# PSMD11, Proteasome 26S subunit, non-ATPase 11 in Chlorocebus sabaeus [A0A0D9R227]

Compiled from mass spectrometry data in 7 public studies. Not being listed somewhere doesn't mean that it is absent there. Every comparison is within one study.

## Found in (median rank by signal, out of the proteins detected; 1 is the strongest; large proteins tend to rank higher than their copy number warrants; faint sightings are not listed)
- Vero E6 cells [rank 330 of 5100 (2 studies, 140 to 530)]
- Vero E6 cells (Chlorocebus sabaeus with Severe acute respiratory syndrome coronavirus 2) [rank 270 of 2900 (6 studies, 150 to 510)]
- COS-7 cells [rank 570 of 7900 (1 study)]